**LRPPRC (Leucine-rich PPR motif-containing protein, mitochondrial), Macaca mulatta**

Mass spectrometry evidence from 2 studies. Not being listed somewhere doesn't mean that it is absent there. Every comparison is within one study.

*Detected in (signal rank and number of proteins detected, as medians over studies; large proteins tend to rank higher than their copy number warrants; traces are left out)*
• adrenal gland	no. 380 of 7100 (1 study)
• duodenum	no. 430 of 5900 (1 study)
• kidney	no. 480 of 5900 (1 study)
• superior temporal gyrus	no. 490 of 6000 (1 study)
• heart	no. 370 of 3300 (1 study)
• frontal pole	no. 510 of 6000 (1 study)
• ileocecum	no. 540 of 5300 (1 study)
• supramarginal gyrus	no. 730 of 6200 (1 study)
• cecum	no. 750 of 6500 (1 study)
• hippocampus	no. 740 of 5800 (1 study)
• facial skin	no. 580 of 3400 (1 study)
• pituitary gland	no. 900 of 7200 (1 study)
• stomach	no. 870 of 6600 (1 study)
• liver	no. 760 of 4900 (1 study)
• spleen	no. 910 of 6400 (1 study)
• hypothalamus	no. 920 of 6100 (1 study)
• skeletal muscle	no. 600 of 2000 (1 study)
• thymus	no. 1200 of 6800 (1 study)
• pancreas	no. 1100 of 5300 (1 study)
• dorsolateral prefrontal cortex	no. 520 of 1100 (1 study)
• primary visual cortex	no. 580 of 1200 (1 study)
• ovary	no. 1100 of 4400 (1 study)
• thyroid gland	no. 1200 of 5000 (1 study)
• fallopian tube	no. 1300 of 6400 (1 study)
• skin of back	no. 1300 of 5300 (1 study)
• entorhinal cortex	no. 670 of 1300 (1 study)
• aortic arch	no. 1400 of 4800 (1 study)
• uterus	no. 1500 of 4800 (1 study)
• lung	no. 1900 of 6200 (1 study)
• femoral vein	no. 1500 of 3300 (1 study)
• carotid artery	no. 1900 of 4500 (1 study)
• femoral artery	no. 2400 of 3500 (1 study)

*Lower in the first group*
• ovary of female rhesus macaques | elderly (23-27 years) vs juvenile (3 years) | 2.2-fold (n=4)